# rsmI Ribosomal RNA small subunit methyltransferase I (EC 2.1.1.198) (16S rRNA 2'-O-ribose C1402 methyltransferase) (rRNA (cytidine-2'-O-)-methyltransferase RsmI), Bacteroides thetaiotaomicron [Q8A5G6]

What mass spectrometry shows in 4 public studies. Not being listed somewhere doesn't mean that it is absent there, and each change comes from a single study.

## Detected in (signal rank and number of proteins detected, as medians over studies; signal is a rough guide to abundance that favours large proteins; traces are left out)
* cultured cells (Bacteroides thetaiotaomicron with Agathobacter rectalis) — rank 480 of 2000 (1 study)
* cultured cells — rank 890 of 2000 (3 studies, 480 to 1200)

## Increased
* Bacteroides thetaiotaomicron VPI-5482 cultures in minimal medium; egg-white protein vs glucose as sole carbon source: 6.5-fold (n=3)
* Bacteroides thetaiotaomicron VPI-5482 cultures in minimal medium; mucin vs glucose as sole carbon source: 4.1-fold (n=3)
* Bacteroides thetaiotaomicron VPI-5482 cultures in minimal medium; soy protein vs glucose as sole carbon source: 3.9-fold (n=3)
* Bacteroides thetaiotaomicron VPI-5482 cultures in minimal medium; egg-white protein vs yeast protein as sole carbon source: 3.5-fold (n=4)